# Mus musculus Efhc1 – EF-hand domain-containing protein 1

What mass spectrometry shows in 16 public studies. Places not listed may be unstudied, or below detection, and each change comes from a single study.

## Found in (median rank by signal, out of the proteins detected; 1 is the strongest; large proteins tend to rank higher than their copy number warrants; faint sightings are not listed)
sperm: no. 640 of 4600 (2 studies, 120 to 1200)
round spermatids: no. 1100 of 6100 (2 studies, 890 to 1300)
alveolar type 2 cells: no. 1300 of 3700 (1 study)
testis: no. 2100 of 5200 (5 studies, 1300 to 2500)
lung: no. 3400 of 7100 (4 studies, 2100 to 4800)
forebrain: no. 4200 of 7600 (1 study)

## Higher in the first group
round spermatids vs late diplotene spermatocytes [sorted male germ cells from mouse testis]: 1.6-fold (n=3)
early pachytene vs zygotene spermatocytes [sorted male germ cells from mouse testis]: 3.3-fold (n=3)

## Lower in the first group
Tmem232 knockout vs wild type [sperm from the cauda epididymis of 8-week-old male mice]: 2.5-fold (n=3)
Mov10l1 conditional knockout vs littermate control [testes of adult mice]: 1.9-fold (n=5)